## Saccharomyces cerevisiae RTT101 (Cullin-8) [P47050]

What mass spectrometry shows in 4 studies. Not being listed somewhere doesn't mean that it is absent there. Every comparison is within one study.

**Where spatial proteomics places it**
cytosol: yeast cells

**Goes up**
tunicamycin (4 h) vs untreated — wild-type Saccharomyces cerevisiae cells grown in SCD medium — 2× (n=4)

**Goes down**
prior heat shock vs no heat shock, 1 h glucose starvation — haploid Saccharomyces cerevisiae cells grown in SCD medium — 1.5× (n=4)

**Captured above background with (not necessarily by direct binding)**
Pwp2-GFP pull-down vs GFP alone, both with empty vector — GFP-Trap pull-downs from baker's yeast cells — quantified only in Pwp2 ev (n=4)
Pwp2-GFP pull-down vs GFP alone, both with b2-DHFR clogger induced — GFP-Trap pull-downs from baker's yeast cells — quantified only in Pwp2 clogger (n=4)
Utp18-GFP pull-down vs GFP alone, both with empty vector — GFP-Trap pull-downs from baker's yeast cells — quantified only in Utp18 ev (n=4)
Utp18-GFP pull-down vs GFP alone, both with b2-DHFR clogger induced — GFP-Trap pull-downs from baker's yeast cells — quantified only in Utp18 clogger (n=4)